== Polar metabolites and phospholipids in brown adipose tissue of sedentary male F344 rats (HILIC positive mode) ==

The material is brown adipose tissue from adult male Fischer 344 rats used as sedentary controls in an eight-week progressive treadmill endurance program. These controls sat in a treadmill lane that was not moving, on a schedule matching the exercised rats. Extracts were made in acidified aqueous organic solvent and profiled by hydrophilic interaction liquid chromatography and positive-ion mass spectrometry. The approach captures amino acids, acylcarnitines, nucleosides and polar lipids such as phosphatidylcholines and phosphatidylethanolamines.

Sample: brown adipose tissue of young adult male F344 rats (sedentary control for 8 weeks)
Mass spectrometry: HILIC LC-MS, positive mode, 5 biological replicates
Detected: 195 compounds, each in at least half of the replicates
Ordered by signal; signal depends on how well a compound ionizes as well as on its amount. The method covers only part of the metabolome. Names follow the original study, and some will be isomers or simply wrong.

PC 36:2; Phosphocholine; Carnitine; Leucine; CAR 2:0; Phenylalanine; Valine; Isoleucine; Glycerophosphocholine; PE 38:4; SM 34:1;O2; LPC 16:0; Choline; PE 36:2; Pantothenic acid.
Taurine; Betaine; N-Acetylleucine; Creatine; Nicotinamide; PC O-36:5; PE 40:6; PE 36:4; PE 34:2; LPC 18:0; Asymmetric dimethylarginine or Symmetric dimethylarginine; beta-Alanine; SM with a 18:0 acyl chain; PE P-36:5; PE P-38:5.
PC 34:3; Histamine; Adenosine; Spermidine; PE 38:6; PE P-38:6; PC 30:0; CAR 4:0; PC O-38:6; Inosine; PE P-38:7; LPC 18:2; PC 32:2; PC P-38:7; LPC 20:3.
PE P-40:7; SM 40:1;O2; CAR 16:0; Xanthosine; LPE 18:0; Glutamine; Cer 18:1;O2/24:1; GABA; CAR 18:0; Cer 18:1;O2/16:0; LPE 18:1; SM 38:1;O2; PC O-34:3; Glutathione; PE 34:0.
Nicotinic acid; LPC 20:4; CAR 18:1; N-Carbamoyl-beta-alanine; SM 34:2;O2; LPC 18:3; LPC 18:1; CAR 18:2; Anserine; Glutamic acid; Arginine; SM with a 18:1 acyl chain; CAR 5:0; Hippuric acid; Biotin: found in 4 of 5.
Proline; PE P-34:3; Gamma-butyrobetaine; LPE 20:4; PE P-34:2; CAR 14:0; 2-Aminoisobutyric acid; LPE 16:0; CAR 4:0;OH; Deoxycytidine; CAR 20:4; S-Adenosylhomocysteine; Cytidine; LPE 18:2; PE P-36:3.
1-Methylnicotinamide; Sphingosine; Proline betaine; CAR 3:0; Creatinine; 5'-Methylthioadenosine; CAR 6:0; PC 34:4; CAR 14:1; CAR 16:0;OH; Alanine; Biliverdin; Guanosine; LPE 20:0; Tryptophan.
Xanthine; CAR 18:1;OH; Thiamine; Histidine; LPE 22:6; CAR 12:0; Linoleoyl ethanolamide; LPC 22:6; CAR 20:0; Trigonelline; C-Glycosyltryptophan; 5-Methylcytidine; N6,N6-Dimethyllysine; CAR 3:0;DC; LPC 16:1.
Serotonin; Threonine; CAR 14:2; Deoxyadenosine; Methionine; PS P-36:2; N6,N6,N6-Trimethyllysine; Urocanic acid; Citrulline; Tyrosine; Ribothymidine; Sphinganine; N1-Acetylspermidine; CAR 10:0; DG 34:1.
Asparagine; Phosphoethanolamine; CAR 12:1; LPE 18:3; LPC 14:0; LPC 20:5; LPC P-16:1; 3-Methylhistidine; S-Adenosylmethionine; Aspartic acid; CAR DC 3:0;Me; LPC 22:5; PS P-36:3; Hydroxyproline; CAR 8:0.
Glycine; LPC P-18:1; SM with a 14:0 acyl chain; Acetylcholine; Imidazoleacetic acid; Uric acid; Serine; Imidazolepropionic acid; N-Acetylornithine; Putrescine; 4-Guanidinobutanoic acid; 5-Methylcytosine; Hypotaurine; Dimethylglycine; 3-Guanidinopropionic acid.
1-Methyladenosine; N1-Methyl-2-pyridone-5-carboxamide; LPC 20:1; N4-Acetylcytidine; 1-Methylhistamine; Arachidoyl ethanolamide; Pipecolic acid; CAR 7:0; NMMA; 4-Pyridoxic acid; CAR 5:1; S-Methylcysteine S-oxide; Lysine; N-Acetylhistamine; Allantoin.
N-Lauroylglycine; Guanidoacetic acid; Kynurenic acid; LPC 22:4; Ornithine; 7-Methylguanine; CAR 10:2; Glycocholic acid; N-Acetylaspartic acid; Methylguanidine; N-Methylproline; Homoarginine; N6-Methyllysine; Phenylacetylglycine; N-Acetylputrescine.

Phosphatidylcholine 36:2 and phosphocholine lead the list, with free carnitine third and acetylcarnitine fifth. Free carnitine is central to shuttling fatty acids into mitochondria, which is a defining activity of thermogenic brown fat, and acetylcarnitine buffers the acetyl groups this oxidation produces. Storage triglycerides, the bulk lipid of this tissue, are poorly covered by this chromatography.